Title: Raffinose

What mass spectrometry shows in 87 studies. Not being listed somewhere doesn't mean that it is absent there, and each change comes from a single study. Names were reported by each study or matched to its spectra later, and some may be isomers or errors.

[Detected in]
  blood serum (Mus musculus); 6 studies
  cecal contents (Mus musculus); 5 studies
  liver (Mus musculus); 5 studies
  urine (Homo sapiens); 4 studies
  blood plasma (Homo sapiens); 3 studies
  feces (Homo sapiens); 3 studies
  leaf (Lactuca sativa); 3 studies
  blood plasma (Mus musculus); 3 studies
  feces (Mus musculus); 3 studies
  urine (Mus musculus); 3 studies
  shoot (Arabidopsis thaliana); 2 studies
  leaf (Arabidopsis thaliana); 2 studies
  root (Arabidopsis thaliana); 2 studies
  breast milk (Homo sapiens); 2 studies
  embryo (Hordeum vulgare); 2 studies
  kidney (Mus musculus); 2 studies
  cecal contents (Mus musculus with Clostridium sporogenes); 2 studies
  feces (Mus musculus with Clostridium sporogenes); 2 studies
  heart (Mus musculus); 2 studies
  leaf (Zea mays); 2 studies
  kernel (Zea mays); 2 studies
  eggs (Aedes albopictus); 1 study
  bulb (Allium sativum); 1 study
  whole animal (Aphaenogaster picea); 1 study
  seedling (Arabidopsis thaliana); 1 study
  seedling shoots (Arabidopsis thaliana); 1 study
  inflorescence (Arabidopsis thaliana); 1 study
  cultured cells (Auxenochlorella protothecoides); 1 study
  edible part (Beta vulgaris); 1 study
  hypocotyl explant (Brassica napus); 1 study
  leaf (Brassica nigra); 1 study
  edible part (Cicer arietinum); 1 study
  root (Cynodon transvaalensis with Belonolaimus longicaudatus); 1 study
  brain (Danio rerio); 1 study
  eye (Danio rerio); 1 study
  fin (Danio rerio); 1 study
  heart (Danio rerio); 1 study
  intestine (Danio rerio); 1 study
  liver (Danio rerio); 1 study
  muscle (Danio rerio); 1 study
  blood serum (Danio rerio); 1 study
  whole body (Drosophila melanogaster); 1 study
  head (Drosophila melanogaster); 1 study
  feces (Felis catus); 1 study
  edible part (Glycine max); 1 study
  pancreas (Homo sapiens); 1 study
  pancreatic cyst fluid (Homo sapiens); 1 study
  blood serum (Homo sapiens); 1 study
  HT-29 cells (Homo sapiens); 1 study
  jejunum lumen (Homo sapiens); 1 study
  intestinal lumen (Homo sapiens); 1 study
  stool (Homo sapiens); 1 study
  shoot (Hordeum vulgare); 1 study
  edible part (Lactuca sativa); 1 study
  seed (Lens culinaris); 1 study
  fruit (Malus domestica); 1 study
  juvenile (Metacarcinus magister); 1 study
  lung (Mus musculus); 1 study
  placenta (Mus musculus); 1 study
  cecal contents (Mus musculus with Clostridioides difficile); 1 study
  blood serum (Mus musculus with Pseudomonas aeruginosa); 1 study
  kidney cortex (Mus musculus); 1 study
  feces (Mus musculus with Anaerostipes sp.); 1 study
  blood serum (Mus musculus with Anaerostipes sp.); 1 study
  blood serum (Mus musculus with Citrobacter portucalensis); 1 study
  urine (Mus musculus with Bacteroides thetaiotaomicron with Collinsella aerofaciens with Eubacterium rectale with Parabacteroides distasonis with Edwardsiella tarda); 1 study
  urine (Mus musculus with Bacteroides thetaiotaomicron with Collinsella aerofaciens with Eubacterium rectale with Parabacteroides distasonis with Edwardsiella tarda with Clostridium sporogenes); 1 study
  urine (Mus musculus with Bacteroides thetaiotaomicron); 1 study
  urine (Mus musculus with Clostridium sporogenes); 1 study
  urine (Mus musculus with Citrobacter portucalensis); 1 study
  cecum (Mus musculus with Escherichia coli); 1 study
  intestinal epithelial cells (Mus musculus); 1 study
  cecal contents (Mus musculus with Eggerthella lenta); 1 study
  large intestine contents (Mus musculus); 1 study
  large intestine contents (Mus musculus with Eggerthella lenta); 1 study
  small intestine contents (Mus musculus); 1 study
  small intestine contents (Mus musculus with Eggerthella lenta); 1 study
  small intestine (Mus musculus); 1 study
  colon mucosa (Mus musculus); 1 study
  extensor digitorum longus muscle (Mus musculus); 1 study
  soleus muscle (Mus musculus); 1 study
  edible part (Ocimum basilicum); 1 study
  leaf (Ocimum basilicum); 1 study
  leaf (Oryza sativa); 1 study
  caryopsis (Oryza sativa); 1 study
  whole plant (Oryza sativa); 1 study
  leaf (Panicum maximum); 1 study
  edible part (Phaseolus vulgaris); 1 study
  leaf (Populus tremula x Populus tremuloides); 1 study
  adult female worms (Schistosoma mansoni); 1 study
  ovary (Solanum lycopersicum); 1 study
  edible part (Spinacia oleracea); 1 study
  cultured cells (Streptococcus gordonii); 1 study
  cultured cells (Streptococcus mutans); 1 study
  cultured cells (Streptococcus oralis); 1 study
  blood plasma (Tamiasciurus hudsonicus); 1 study
  flag leaf (Triticum aestivum); 1 study
  seed (Vigna unguiculata); 1 study
  endosperm (Zea mays); 1 study
  shoot (Zea mays); 1 study

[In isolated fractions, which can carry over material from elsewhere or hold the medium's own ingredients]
  cultured cells, culture medium (Escherichia coli); 1 study
  reactor water, culture medium (microbial community); 1 study

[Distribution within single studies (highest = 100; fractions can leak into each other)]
  Mus musculus: liver 100, lung 81, kidney 51, heart 27

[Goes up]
  mature seeds (caryopses) of rice; cultivar Kasalath (indica) vs cultivar Nipponbare (japonica): 2.3× (n=4)
  Streptococcus gordonii DL1 cells grown in chemically defined medium with 0.2% glucose; 5% D-tagatose vs no D-tagatose, both with 0.2% glucose: 2.6× (n=4)
  feces of healthy adult domestic shorthair cats; clindamycin with placebo (days 26-28) vs baseline: 120× (n=8)
  feces of healthy adult domestic shorthair research cats; clindamycin with placebo (end of 21-day treatment) vs baseline: 240× (n=4)
  feces of healthy adult domestic shorthair research cats; clindamycin with synbiotic (end of 21-day treatment) vs baseline: 5.7× (n=7)
  kidney cortex of adult male C57BL/6 mice; TRACK transgenic vs wild type, both on regular chow: 3.4× (n=4)
  rosette leaves of 3-week-old Arabidopsis thaliana Col-0 (DR5 line) plants; drought for 12 days vs well-watered, wild type: 18× (n=5)
  rosette leaves of 3-week-old Arabidopsis thaliana Col-0 (DR5 line) plants; drought for 12 days vs well-watered, hda6 mutant: 7.7× (n=5)
  rosette leaves of 3-week-old Arabidopsis thaliana Col-0 (DR5 line) plants; drought for 14 days vs well-watered, hda6 mutant: 11× (n=4)
  leaves of in vitro cultured hybrid aspen T89 shoots; 2.0% PEG6000 vs no PEG6000 in wild type: 74× (n=5)
  leaves of in vitro cultured hybrid aspen T89 shoots; 2.0% PEG6000 vs no PEG6000 in AtGolS2 line 5: 69× (n=5)
  leaves of in vitro cultured hybrid aspen T89 shoots; 2.0% PEG6000 vs no PEG6000 in AtGolS2 line 14: 15× (n=5)
  leaves of in vitro cultured hybrid aspen T89 shoots; 2.0% PEG6000 vs no PEG6000 in AtSRK2C line 22: 30× (n=5)
  leaves of 4-week-old Brassica nigra plants; Pieris brassicae caterpillar herbivory vs no herbivory: 1.6× (n=10)
  seeds of cowpea (Vigna unguiculata); soaked 5 h vs control (unsoaked) seeds: 1.6× (n=3)
  seeds of Lens culinaris cv. Anicia; early imbibition at 25°C (12 h) vs dry seeds: 2.1× (n=3)
  seeds of Lens culinaris cv. Anicia; early imbibition at 30°C (8 h) vs dry seeds: 2.1× (n=3)
  shoots of Arabidopsis thaliana accession Col-0; nitrogen deficiency vs nitrogen sufficient, both well watered: 7× (n=6)
  shoots of Arabidopsis thaliana accession Col-0; combined drought and nitrogen deficiency vs well watered nitrogen sufficient: 3.7× (n=8)
  shoots of Arabidopsis thaliana accession Bur-0; mild drought vs well watered, both nitrogen sufficient: 1.7× (n=7)
  shoots of Arabidopsis thaliana accession Bur-0; nitrogen deficiency vs nitrogen sufficient, both well watered: 6× (n=7); this study has 3 more such comparisons
  urine of healthy omnivorous adult women; 4-day vegetarian diet vs habitual omnivorous diet: 2× (n=35)

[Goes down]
  cecal content of cefoperazone-treated adult C57BL/6 mice; 30 h after C. difficile challenge vs before challenge: 14× (n=7)
  cecal contents of adult male Swiss Webster mice; five-member bacterial community vs germ-free: 200× (n=9)
  cecal contents of adult male Swiss Webster mice; six-member bacterial community vs germ-free: 440× (n=9)
  cecal contents of adult male Swiss Webster mice; conventional microbiota vs germ-free: 15× (n=3)
  cecal contents of adult male Swiss Webster mice; Bacteroides thetaiotaomicron mono-colonization vs germ-free: 340× (n=4)
  cecum content of 12-week-old mice; simplified microbiota colonization vs germ-free: 100× (n=8)
  cecum content of 12-week-old mice; SPF microbiota colonization vs germ-free: 63× (n=7)
  caecal contents of adult male conventional C57BL/6J mice; restraint stress (collected 45 min later) vs naive: 8× (n=7)
  feces of adult male Swiss Webster mice; six-member bacterial community vs germ-free: 160× (n=3)
  feces of adult male Swiss Webster mice; conventional microbiota vs germ-free: 20× (n=3)
  feces of adult male Swiss Webster mice; Bacteroides thetaiotaomicron mono-colonization vs germ-free: 210× (n=4)
  feces of adult male Swiss Webster mice; Citrobacter portucalensis mono-colonization vs germ-free: 18× (n=8)
  feces of female C57BL/6J mice bearing subcutaneous tumors; high-cellulose purified diet vs low-fiber purified diet, both with anti-PD-1: 4× (n=6)
  feces of female C57BL/6J mice bearing subcutaneous tumors; high-cellulose purified diet with 1.9% inulin vs low-fiber purified diet, both with anti-PD-1: 2.5× (n=6)
  feces of female C57BL/6J mice bearing subcutaneous tumors; high-cellulose purified diet with 8% inulin vs low-fiber purified diet, both with anti-PD-1: 1.7× (n=6)
  flag leaves of stay-green bread wheat genotype; high temperature vs control temperature, 10 days: 1.6× (n=6)
  intestinal epithelial cells from the proximal small intestine of adult Dars2 fl/fl mice; Dars2 knockout vs control, both Dars2 fl/fl mice given tamoxifen: 1.7× (n=8)
  third leaf of red leaf lettuce (cv. Banchu Red Fire) seedlings grown hydroponically; green LED (524 nm) vs white fluorescent light, 1 day at 300 µmol/(m2 s): 1.8× (n=5)
  ovaries of Micro-Tom tomato plants; pollination vs no pollination at 2 days after anthesis, wild type: 4.1× (n=6)
  ovaries of Micro-Tom tomato plants; procera mutant vs wild type, 2 days after anthesis, no pollination: 6.3× (n=6)
  seeds of cowpea (Vigna unguiculata); germinated 24 h (30 °C, 6 h light, 110% water) vs soaked 5 h: 19× (n=3)
  seeds of cowpea (Vigna unguiculata); 35 °C vs 25 °C germination, both dark and 80% water: 5.3× (n=3)
  seeds of cowpea (Vigna unguiculata); 35 °C vs 25 °C germination, both 12 h light and 140% water: 2.7× (n=3)
  whole seedlings of Arabidopsis thaliana Col-0 grown in liquid culture; Ky-2 plus NaCl vs NaCl alone, 10 h: 2× (n=6)
  whole seedlings of Arabidopsis thaliana Col-0 grown in liquid culture; Ky-2 vs untreated, no NaCl: 4.4× (n=3)
  shoots of 2-week-old Arabidopsis thaliana Col plants grown under high CO2; 12 h vs 2 min after shift from high CO2 to ambient air, cytGLYK line: 4.3× (n=3)
  urine of adult male Swiss Webster mice; five-member bacterial community vs germ-free: 2.3× (n=3)
  urine of adult male Swiss Webster mice; six-member bacterial community vs germ-free: 3.1× (n=3)
  urine of adult male Swiss Webster mice; conventional microbiota vs germ-free: 2.7× (n=3)
  urine of adult male Swiss Webster mice; Bacteroides thetaiotaomicron mono-colonization vs germ-free: 2.2× (n=3)
  whole workers of the forest ant Aphaenogaster picea; two-week acclimation at 4 °C vs room temperature control: 4.1× (n=4)

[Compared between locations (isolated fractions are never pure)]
  Mus musculus interstitial fluid; kidney vs heart interstitial fluid: 2.5× higher (n=8)
  Mus musculus; liver vs heart: 3.2× higher (n=8)
  roots of wild-type Arabidopsis thaliana grown on ArtSoil for 3 weeks; 6 cm root segment vs 2 cm root segment: 46× higher (n=3)
  roots of Arabidopsis thaliana sweet2 mutant grown on ArtSoil for 3 weeks; 6 cm vs 2 cm root segment in sweet2 mutant: 130× higher (n=4)
  roots of Arabidopsis thaliana sweet4 mutant grown on ArtSoil for 3 weeks; 6 cm vs 2 cm root segment in sweet4 mutant: 6.3× higher (n=4)